## Plasma polar metabolites after 71 hours of low-dose glucagon infusion in adults with overweight or obesity

Healthy adults with overweight or obesity received glucagon intravenously at 12.5 ng/kg/min for 72 hours as inpatients. Fasting plasma at 71 hours is compared with fasting plasma drawn just before the infusion began. Prolonged glucagon exposure drives the liver to take up and catabolise amino acids and to oxidise fatty acids.

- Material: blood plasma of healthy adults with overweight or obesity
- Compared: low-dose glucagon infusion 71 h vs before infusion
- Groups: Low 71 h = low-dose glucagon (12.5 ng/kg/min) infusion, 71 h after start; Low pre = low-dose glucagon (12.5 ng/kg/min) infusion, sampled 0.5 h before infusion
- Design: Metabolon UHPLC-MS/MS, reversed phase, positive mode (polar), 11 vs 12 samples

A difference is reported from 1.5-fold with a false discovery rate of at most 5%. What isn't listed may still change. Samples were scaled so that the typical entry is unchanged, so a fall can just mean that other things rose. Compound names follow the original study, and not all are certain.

Of 171 compounds compared, 5 were higher and 16 lower in “Low 71 h” than in “Low pre”.

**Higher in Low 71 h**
Xanthurenic acid: 2.8x, 9/11 agree; CAR 4:0;OH: 2x, 10/11 agree; 3-Hydroxystachydrine (tentative): 2x, 10/11 agree; Indole-3-carboxaldehyde: 1.8x, 10/11 agree; Picolinoylglycine: 1.7x, 10/11 agree.

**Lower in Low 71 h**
gamma-Glutamylglutamic acid: 2.9x, 11/11 agree; 3-Amino-2-piperidone: 2.9x, 11/11 agree; 2-Methylbutyrylglycine: 2.5x, 10/11 agree; gamma-Glutamylthreonine: 2.2x, 11/11 agree; Pipecolic acid: 2.2x, 11/11 agree; 2-Aminoheptanoic acid: 1.9x, 9/11 agree; Threonine: 1.9x, 11/11 agree; gamma-Glutamyllysine: 1.9x, 11/11 agree; N-Methylhydroxyproline: 1.9x, 11/11 agree; N-Acetylarginine: 1.8x, 10/11 agree; gamma-Glutamylglycine: 1.8x, 10/11 agree; 3-Methoxytyrosine: 1.6x, 10/11 agree; Ornithine: 1.6x, 11/11 agree; Hydroxytrimethyllysine (tentative): 1.6x, 9/11 agree; gamma-Glutamylglutamine: 1.5x, 11/11 agree; gamma-Glutamyltyrosine: 1.5x, 9/11 agree.

Threonine, ornithine and a large group of gamma-glutamyl dipeptides decrease, while xanthurenic acid and hydroxybutyrylcarnitine (CAR 4:0;OH) increase. This pattern fits faster amino acid disposal and more fatty acid oxidation. Alliin, N-acetylalliin and 3-hydroxystachydrine also rose over the same period in placebo recipients, so their increase likely reflects diet rather than glucagon.